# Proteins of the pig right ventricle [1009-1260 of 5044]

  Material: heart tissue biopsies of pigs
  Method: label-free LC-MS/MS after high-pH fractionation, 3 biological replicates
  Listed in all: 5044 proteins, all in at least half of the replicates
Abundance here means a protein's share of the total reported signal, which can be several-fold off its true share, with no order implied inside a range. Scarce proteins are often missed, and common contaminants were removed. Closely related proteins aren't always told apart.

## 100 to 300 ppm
ACAD10 (Uncharacterized protein) [ENSSSCP00000010500]; ADI1 (acireductone dioxygenase 1) [ENSSSCP00000022476]; ADSL (Sus scrofa adenylosuccinate lyase (ADSL), mRNA.) [ENSSSCP00000000082]; AKR7A2 [ENSSSCP00000003790]; ANK1 (ankyrin 1, erythrocytic) [ENSSSCP00000007484]; ANKRD40 (ankyrin repeat domain 40) [ENSSSCP00000027265]; APOC3 (Apolipoprotein C-III) [P27917]; ARHGDIB (Rho GDP dissociation inhibitor (GDI) beta) [ENSSSCP00000000634]; ARPC1A (actin related protein 2/3 complex, subunit 1A, 41kDa) [ENSSSCP00000008130]; ARPC2 (actin related protein 2/3 complex, subunit 2, 34kDa) [ENSSSCP00000017147]; BBS5 (Uncharacterized protein) [ENSSSCP00000016883]; CCAR2 (cell cycle and apoptosis regulator 2) [ENSSSCP00000010279]; CKB (creatine kinase, brain) [ENSSSCP00000025941]; CLUH (clustered mitochondria (cluA/CLU1) homolog) [ENSSSCP00000018895]; COPS3 (COP9 signalosome subunit 3) [ENSSSCP00000019126]; CRYZ (Sus scrofa crystallin, zeta (quinone reductase) (LOC733653), mRNA.) [ENSSSCP00000004089]; CSDE1 (cold shock domain containing E1, RNA-binding) [ENSSSCP00000007202]; DBNL (drebrin-like) [ENSSSCP00000017711]; DHRS7C (dehydrogenase/reductase (SDR family) member 7C) [ENSSSCP00000019066]; DYNLRB1 (dynein, light chain, roadblock-type 1) [ENSSSCP00000007751]; ENSSSCG00000002036 (Proteasome subunit beta type) [ENSSSCP00000002226].
ENSSSCG00000002382 (transmembrane emp24-like trafficking protein 10 (yeast)) [ENSSSCP00000002582]; ENSSSCG00000003261 (Uncharacterized protein) [ENSSSCP00000003537]; ENSSSCG00000011661 (mitochondrial ribosomal protein S22) [ENSSSCP00000012431]; ENSSSCG00000016226 (Uncharacterized protein) [ENSSSCP00000017189]; ENSSSCG00000021154 (Uncharacterized protein) [ENSSSCP00000026480]; ENSSSCG00000022132 (SUB1 homolog (S. cerevisiae)) [ENSSSCP00000026363]; ENSSSCG00000022314 (chloride intracellular channel 4) [ENSSSCP00000020422]; ENSSSCG00000023561 (abhydrolase domain containing 10) [ENSSSCP00000025363]; ENSSSCG00000029684 (Uncharacterized protein) [ENSSSCP00000021620]; ENSSSCG00000029828 (RAB5B, member RAS oncogene family) [ENSSSCP00000022991]; FLNB (filamin B, beta) [ENSSSCP00000012224]; FLOT2 (flotillin 2) [ENSSSCP00000022920]; FXR2 (fragile X mental retardation, autosomal homolog 2) [ENSSSCP00000019019]; GALM (Sus scrofa galactose mutarotase (aldose 1-epimerase) (GALM), mRNA.) [ENSSSCP00000009052]; GLRX5 (glutaredoxin 5) [ENSSSCP00000002703]; HBP15/L22 (Sus scrofa heparin binding protein (HBP15/L22), mRNA.) [ENSSSCP00000003651]; HDHD2 (Uncharacterized protein) [ENSSSCP00000006185]; HDLBP (high density lipoprotein binding protein) [ENSSSCP00000017353]; HPRT1 (hypoxanthine-guanine phosphoribosyltransferase) [ENSSSCP00000025410]; HYI (hydroxypyruvate isomerase (putative)) [ENSSSCP00000004258]; LARS [ENSSSCP00000015334].
LMAN2 (lectin, mannose-binding 2) [ENSSSCP00000014929]; LMW-PTP (Uncharacterized protein) [ENSSSCP00000009232]; MAPK1 (mitogen-activated protein kinase 1) [ENSSSCP00000010754]; MFN2 (mitofusin 2) [ENSSSCP00000003725]; MMAA (methylmalonic aciduria (cobalamin deficiency) cblA type) [ENSSSCP00000009644]; MTX2 (Sus scrofa metaxin 2 (MTX2), nuclear gene encoding mitochondrial protein, mRNA.) [ENSSSCP00000027271]; NDRG4 (NDRG family member 4) [ENSSSCP00000027031]; NEK7 (NIMA-related kinase 7) [ENSSSCP00000011624]; PCNA (proliferating cell nuclear antigen) [ENSSSCP00000020171]; PDXK (pyridoxal (pyridoxine, vitamin B6) kinase) [ENSSSCP00000028021]; PFDN2 (prefoldin subunit 2) [ENSSSCP00000006786]; PLAA (phospholipase A2-activating protein) [ENSSSCP00000005510]; PLEKHO1 (pleckstrin homology domain containing, family O member 1) [ENSSSCP00000026701]; POLDIP2 (polymerase (DNA-directed), delta interacting protein 2) [ENSSSCP00000025445]; POLR2A (polymerase (RNA) II (DNA directed) polypeptide A, 220kDa) [ENSSSCP00000024326]; PPID (peptidylprolyl isomerase D) [ENSSSCP00000009470]; PPP2CB (Serine/threonine-protein phosphatase) [ENSSSCP00000016788]; PRDX5 (peroxiredoxin 5) [ENSSSCP00000013857]; PSMD7 (proteasome (prosome, macropain) 26S subunit, non-ATPase, 7) [ENSSSCP00000019570]; PSME2 (proteasome activator complex subunit 2) [ENSSSCP00000002190]; PTBP1 (polypyrimidine tract binding protein 1) [ENSSSCP00000014270].
RANBP2 (RAN binding protein 2) [ENSSSCP00000008687]; RPL29 (Large ribosomal subunit protein eL29) [Q95281]; RPL34 (Large ribosomal subunit protein eL34) [Q29223]; RPL36 (ribosomal protein L36) [ENSSSCP00000021732]; RPS24 (40S ribosomal protein S24) [ENSSSCP00000011014]; SCCPDH (Sus scrofa saccharopine dehydrogenase (putative) (SCCPDH), mRNA.) [ENSSSCP00000011584]; SEC31A (SEC31 homolog A (S. cerevisiae)) [ENSSSCP00000009858]; SLK (STE20-like kinase) [ENSSSCP00000011300]; SRSF1 (Sus scrofa serine/arginine-rich splicing factor 1 (SRSF1), mRNA.) [ENSSSCP00000018680]; SRSF7 (serine/arginine-rich splicing factor 7) [ENSSSCP00000009051]; SUPT5H (suppressor of Ty 5 homolog (S. cerevisiae)) [ENSSSCP00000025320]; SVIL (supervillin) [ENSSSCP00000011756]; TACO1 (translational activator of mitochondrially encoded cytochrome c oxidase I) [ENSSSCP00000018323]; THY1 (Sus scrofa Thy-1 cell surface antigen (THY1), mRNA.) [ENSSSCP00000016045]; TIPRL (TOR signaling pathway regulator) [ENSSSCP00000006718]; TPP2 [ENSSSCP00000010175]; TRIP10 (Uncharacterized protein) [ENSSSCP00000014403]; TTLL12 (Uncharacterized protein) [ENSSSCP00000000036]; UACA (uveal autoantigen with coiled-coil domains and ankyrin repeats) [ENSSSCP00000005348]; VBP1 (von Hippel-Lindau binding protein 1) [ENSSSCP00000013620]; VPS26B (acyl-CoA dehydrogenase family, member 8) [ENSSSCP00000023448].
VWA8 (Uncharacterized protein) [ENSSSCP00000024273]; YBX1 [ENSSSCP00000022947].

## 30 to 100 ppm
AAK1 (AP2 associated kinase 1) [ENSSSCP00000008900]; ABCE1 (ATP-binding cassette, sub-family E (OABP), member 1) [ENSSSCP00000009648]; ACAD9 (acyl-CoA dehydrogenase family, member 9) [ENSSSCP00000027866]; ALCAM (activated leukocyte cell adhesion molecule) [ENSSSCP00000028677]; AMT (aminomethyltransferase) [ENSSSCP00000023970]; ANXA4 (Sus scrofa annexin A4 (ANXA4), mRNA.) [ENSSSCP00000008898]; AP2M1 (adaptor-related protein complex 2, mu 1 subunit) [ENSSSCP00000024773]; APEH (Sus scrofa N-acylaminoacyl-peptide hydrolase (APEH), mRNA.) [ENSSSCP00000012138]; ARF1 (Sus scrofa ADP-ribosylation factor 1 (ARF1), mRNA.) [ENSSSCP00000014877]; ASRGL1 (asparaginase like 1) [ENSSSCP00000013895]; ATIC (Sus scrofa 5-aminoimidazole-4-carboxamide ribonucleotide formyltransferase/IMP cyclohydrolase (ATIC), mRNA.) [ENSSSCP00000017131]; ATP6V1A (ATPase, H+ transporting, lysosomal 70kDa, V1 subunit A) [ENSSSCP00000012697]; BAG2 (Uncharacterized protein) [ENSSSCP00000001622]; BRD2 (Sus scrofa bromodomain containing 2 (BRD2), mRNA.) [ENSSSCP00000001595].
CAND2 (Uncharacterized protein) [ENSSSCP00000027675]; CFH (Sus scrofa complement factor H (CFH), nuclear gene encoding mitochondrial protein, mRNA.) [ENSSSCP00000011611]; CLU (Sus scrofa clusterin (CLU), mRNA.) [ENSSSCP00000010325]; CLYBL (citrate lyase beta like) [ENSSSCP00000010166]; COPS5 (Sus scrofa COP9 constitutive photomorphogenic homolog subunit 5 (Arabidopsis) (COPS5), mRNA.) [ENSSSCP00000006614]; CORO1C [ENSSSCP00000010611]; CRYBG3 (Uncharacterized protein) [ENSSSCP00000027941]; CYB5R4 (cytochrome b5 reductase 4) [ENSSSCP00000022692]; DCPS (m7GpppX diphosphatase) [Q8MIZ3]; DDO (D-aspartate oxidase) [A3KCL7]; DDOST (dolichyl-diphosphooligosaccharide--protein glycosyltransferase subunit (non-catalytic)) [ENSSSCP00000003805]; DDT (D-dopachrome tautomerase) [ENSSSCP00000010736]; DDX6 (DEAD (Asp-Glu-Ala-Asp) box helicase 6) [ENSSSCP00000016020]; DNAJA3 (DnaJ (Hsp40) homolog, subfamily A, member 3) [ENSSSCP00000024932].
DSG2 (desmoglein 2) [ENSSSCP00000023930]; DST (dystonin) [ENSSSCP00000001627]; DYNC1LI2 (dynein, cytoplasmic 1, light intermediate chain 2) [ENSSSCP00000026472]; EIF2S2 (Uncharacterized protein) [ENSSSCP00000019782]; EIF3H (eukaryotic translation initiation factor 3, subunit H) [ENSSSCP00000006426]; EIF3J (eukaryotic translation initiation factor 3, subunit J) [ENSSSCP00000005055]; EIF5B (eukaryotic translation initiation factor 5B) [ENSSSCP00000008733]; ENSSSCG00000000266 (prefoldin subunit 5) [ENSSSCP00000000281]; ENSSSCG00000002547 (Uncharacterized protein) [ENSSSCP00000002758]; ENSSSCG00000002721 (Uncharacterized protein) [ENSSSCP00000002936]; ENSSSCG00000003701 (small nuclear ribonucleoprotein D1 polypeptide 16kDa) [ENSSSCP00000004008]; ENSSSCG00000004557 (Peptidyl-prolyl cis-trans isomerase) [ENSSSCP00000004914]; ENSSSCG00000004872 (Uncharacterized protein) [ENSSSCP00000005243]; ENSSSCG00000006536 (pre-B-cell leukemia homeobox interacting protein 1) [ENSSSCP00000006965].
ENSSSCG00000009441 (SGT1, suppressor of G2 allele of SKP1 (S. cerevisiae)) [ENSSSCP00000010080]; ENSSSCG00000009804 (Uncharacterized protein) [ENSSSCP00000010466]; ENSSSCG00000011637 (Uncharacterized protein) [ENSSSCP00000012403]; ENSSSCG00000011952 (ribosomal protein L24) [ENSSSCP00000012733]; ENSSSCG00000013082 [ENSSSCP00000013914]; ENSSSCG00000016002 (coiled-coil domain containing 141) [ENSSSCP00000016955]; ENSSSCG00000016048 (chromosome 2 open reading frame 88) [ENSSSCP00000017002]; ENSSSCG00000016488 (single-stranded DNA binding protein 1, mitochondrial) [ENSSSCP00000017470]; ENSSSCG00000017210 (mitochondrial ribosomal protein S7) [ENSSSCP00000018233]; ENSSSCG00000021961 (translocase of outer mitochondrial membrane 70 homolog A (S. cerevisiae)) [ENSSSCP00000026212]; ENSSSCG00000022365 (pyrophosphatase (inorganic) 2) [ENSSSCP00000025187]; ENSSSCG00000022836 (Uncharacterized protein) [ENSSSCP00000023234]; ENSSSCG00000023257 (PDGFA associated protein 1) [ENSSSCP00000023862]; ENSSSCG00000023610 (myristoylated alanine-rich protein kinase C substrate) [ENSSSCP00000023060].
ENSSSCG00000023611 (tenascin XB) [ENSSSCP00000030534]; ENSSSCG00000023792 (small nuclear ribonucleoprotein 70kDa (U1)) [ENSSSCP00000025619]; ENSSSCG00000024244 (Uncharacterized protein) [ENSSSCP00000023796]; ENSSSCG00000024247 (SH3 domain binding kinase family, member 2) [ENSSSCP00000025068]; ENSSSCG00000025107 (coiled-coil domain containing 58) [ENSSSCP00000022299]; ENSSSCG00000025668 (Uncharacterized protein) [ENSSSCP00000020362]; ENSSSCG00000026100 (Acylphosphatase) [ENSSSCP00000023301]; ENSSSCG00000026805 (Uncharacterized protein) [ENSSSCP00000026893]; ENSSSCG00000027282 (Uncharacterized protein) [ENSSSCP00000021049]; ENSSSCG00000027402 (Uncharacterized protein) [ENSSSCP00000020971]; ENSSSCG00000027544 (Uncharacterized protein) [ENSSSCP00000021900]; ENSSSCG00000028968 (ras-related C3 botulinum toxin substrate 1 (rho family, small GTP binding protein Rac1)) [ENSSSCP00000022822]; ENSSSCG00000029126 (Uncharacterized protein) [ENSSSCP00000023150]; ENSSSCG00000029646 (Uncharacterized protein) [ENSSSCP00000026736].
EPB41L1 (erythrocyte membrane protein band 4.1-like 1) [ENSSSCP00000007789]; ERP44 (endoplasmic reticulum protein 44) [ENSSSCP00000005783]; ETHE1 [ENSSSCP00000003318]; FABP3 (Uncharacterized protein) [ENSSSCP00000003848]; FAH (fumarylacetoacetate hydrolase (fumarylacetoacetase)) [ENSSSCP00000001946]; FETUB (fetuin B) [ENSSSCP00000012571]; FLOT1 (Flotillin-1) [Q767L6]; FUNDC2 (FUN14 domain-containing protein 2) [Q864V5]; G3BP1 (GTPase activating protein (SH3 domain) binding protein 1) [ENSSSCP00000018094]; GAA [ENSSSCP00000018179]; GJA1 (gap junction protein, alpha 1, 43kDa) [ENSSSCP00000004580]; GPD1 (glycerol-3-phosphate dehydrogenase 1 (soluble)) [ENSSSCP00000000226]; GSPT1 (G1 to S phase transition 1) [ENSSSCP00000025680]; HAPLN3 (hyaluronan and proteoglycan link protein 3) [ENSSSCP00000024189].
HARS (histidyl-tRNA synthetase) [ENSSSCP00000015292]; HK2 (Sus scrofa hexokinase 2 (HK2), mRNA.) [ENSSSCP00000008819]; HNRNPF [ENSSSCP00000010879]; HNRNPUL2 [ENSSSCP00000027862]; HOMER1 (homer homolog 1 (Drosophila)) [ENSSSCP00000015007]; IGHA (Uncharacterized protein) [ENSSSCP00000022813]; IPO5 (importin 5) [ENSSSCP00000010155]; IQGAP1 (Uncharacterized protein) [ENSSSCP00000001984]; KCTD12 (potassium channel tetramerization domain containing 12) [ENSSSCP00000010111]; KNG1 (kininogen 1) [ENSSSCP00000012573]; KRT8 (keratin 8) [ENSSSCP00000000267]; LCP1 (lymphocyte cytosolic protein 1 (L-plastin)) [ENSSSCP00000010045]; LIMCH1 [ENSSSCP00000009377]; LIMS1 [ENSSSCP00000008688].
MAP7D1 (Uncharacterized protein) [ENSSSCP00000003942]; MAPRE2 (microtubule-associated protein, RP/EB family, member 2) [ENSSSCP00000004046]; MCAM (melanoma cell adhesion molecule) [ENSSSCP00000016039]; ME2 (malic enzyme 2, NAD(+)-dependent, mitochondrial) [ENSSSCP00000004876]; MESD (mesoderm development candidate 2) [ENSSSCP00000023931]; MGLL (Sus scrofa monoglyceride lipase (MGLL), mRNA.) [ENSSSCP00000022430]; MRI1 (methylthioribose-1-phosphate isomerase 1) [ENSSSCP00000014625]; MRPL15 (mitochondrial ribosomal protein L15) [ENSSSCP00000024848]; MRPS31 (mitochondrial ribosomal protein S31) [ENSSSCP00000010002]; MSRB3 (methionine sulfoxide reductase B3) [ENSSSCP00000027990]; MTDH (metadherin) [ENSSSCP00000006496]; MYBBP1A (MYB binding protein (P160) 1a) [ENSSSCP00000018942]; MYH11 (myosin, heavy chain 11, smooth muscle) [ENSSSCP00000000151]; MYH14 [ENSSSCP00000023848].
NME1 (Sus scrofa non-metastatic cells 1, protein (NM23A) expressed in (NME1), mRNA.) [ENSSSCP00000018645]; NRDC (nardilysin (N-arginine dibasic convertase)) [ENSSSCP00000004183]; OSBP (oxysterol binding protein) [ENSSSCP00000013959]; PABPC1 (poly(A) binding protein, cytoplasmic 1) [ENSSSCP00000026891]; PACSIN2 (protein kinase C and casein kinase substrate in neurons 2) [ENSSSCP00000000038]; PAFAH1B2 (platelet-activating factor acetylhydrolase 1b, catalytic subunit 2 (30kDa)) [ENSSSCP00000022294]; PCYOX1 (prenylcysteine oxidase 1) [ENSSSCP00000020667]; PDK1 (pyruvate dehydrogenase kinase, isozyme 1) [ENSSSCP00000016910]; PDLIM3 (PDZ and LIM domain protein 3) [Q6QGC0]; PEA15 (phosphoprotein enriched in astrocytes 15) [ENSSSCP00000006812]; PFDN6 (Sus scrofa prefoldin subunit 6 (PFDN6), transcript variant 2, mRNA.) [ENSSSCP00000001634]; PGLS (6-phosphogluconolactonase) [ENSSSCP00000014756]; PGM3 (Phosphoacetylglucosamine mutase) [ENSSSCP00000004806]; PGRMC2 (Sus scrofa progesterone receptor membrane component 2 (PGRMC2), mRNA.) [ENSSSCP00000009681].
PIN1 (Sus scrofa peptidylprolyl cis/trans isomerase, NIMA-interacting 1 (PIN1), mRNA.) [ENSSSCP00000024945]; PITHD1 (PITH (C-terminal proteasome-interacting domain of thioredoxin-like) domain containing 1) [ENSSSCP00000020686]; PLGRKT (plasminogen receptor, C-terminal lysine transmembrane protein) [ENSSSCP00000005603]; PPA2 (Uncharacterized protein) [ENSSSCP00000022790]; PPP1R12B (protein phosphatase 1, regulatory subunit 12B) [ENSSSCP00000011649]; PPP1R3A (protein phosphatase 1, regulatory subunit 3A) [ENSSSCP00000017628]; PREP (Prolyl endopeptidase) [P23687]; PRKCSH (protein kinase C substrate 80K-H) [ENSSSCP00000014481]; PSMB6 (Sus scrofa proteasome (prosome, macropain) subunit, beta type, 6 (PSMB6), mRNA.) [ENSSSCP00000018977]; PSMD12 (proteasome (prosome, macropain) 26S subunit, non-ATPase, 12) [ENSSSCP00000018301]; PSMD14 (proteasome (prosome, macropain) 26S subunit, non-ATPase, 14) [ENSSSCP00000016841]; PSMD6 (Uncharacterized protein) [ENSSSCP00000012248]; RAB7A (RAB7A, member RAS oncogene family) [ENSSSCP00000012378]; RALA (v-ral simian leukemia viral oncogene homolog A (ras related)) [ENSSSCP00000021064].
RDH14 (retinol dehydrogenase 14 (all-trans/9-cis/11-cis)) [ENSSSCP00000009178]; RHOA (ras homolog family member A) [ENSSSCP00000028230]; RNF114 (RING finger protein 114) [ENSSSCP00000027982]; RPS23 [ENSSSCP00000015028]; SEC22B (Uncharacterized protein) [ENSSSCP00000020809]; SEC23A (Uncharacterized protein) [ENSSSCP00000002115]; SLC16A1 (Sus scrofa solute carrier family 16, member 1 (monocarboxylic acid transporter 1) (SLC16A1), mRNA.) [ENSSSCP00000007220]; SLC25A5 (ADP/ATP translocase 3) [ENSSSCP00000013421]; SLC4A1 (solute carrier family 4 (anion exchanger), member 1 (Diego blood group)) [ENSSSCP00000018393]; SLC9A3R2 (solute carrier family 9, subfamily A (NHE3, cation proton antiporter 3), member 3 regulator 2) [ENSSSCP00000008585]; SND1 (staphylococcal nuclease and tudor domain containing 1) [ENSSSCP00000017574]; SRSF2 (serine/arginine-rich splicing factor 2) [ENSSSCP00000026859]; Ssc.3881 (Uncharacterized protein) [ENSSSCP00000011905]; STRAP (serine/threonine kinase receptor associated protein) [ENSSSCP00000025598].
TACC2 (transforming, acidic coiled-coil containing protein 2) [ENSSSCP00000025150]; TLN2 (Uncharacterized protein) [ENSSSCP00000004930]; TOP3B (topoisomerase (DNA) III beta) [ENSSSCP00000010751]; TUBB2B (tubulin, beta 2B class IIb) [ENSSSCP00000001076]; TXNL1 (thioredoxin-like 1) [ENSSSCP00000004891]; UBQLN1 (ubiquilin 1) [ENSSSCP00000027116]; UCHL3 (ubiquitin carboxyl-terminal esterase L3 (ubiquitin thiolesterase)) [ENSSSCP00000010107]; VAT1 (vesicle amine transport 1) [ENSSSCP00000020816]; VPS36 (vacuolar protein sorting 36 homolog (S. cerevisiae)) [ENSSSCP00000010005]; WARS (Uncharacterized protein) [ENSSSCP00000002723]; XPNPEP1 (X-prolyl aminopeptidase (aminopeptidase P) 1, soluble) [ENSSSCP00000011314]; YARS (tyrosyl-tRNA synthetase) [ENSSSCP00000019388].